Macaca fascicularis RPL13, 60S ribosomal protein L13

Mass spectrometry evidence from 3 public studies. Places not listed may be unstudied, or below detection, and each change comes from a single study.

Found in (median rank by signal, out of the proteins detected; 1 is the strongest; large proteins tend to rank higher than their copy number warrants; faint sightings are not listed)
• liver — #490 of 4300 (1 study)
• cerebral cortex — #1400 of 5300 (1 study)
• spinal cord — #1600 of 5200 (1 study)

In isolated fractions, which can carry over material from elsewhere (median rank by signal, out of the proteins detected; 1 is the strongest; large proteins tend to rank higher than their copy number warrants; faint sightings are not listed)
• cerebral cortex, synaptosomes — #990 of 7900 (1 study)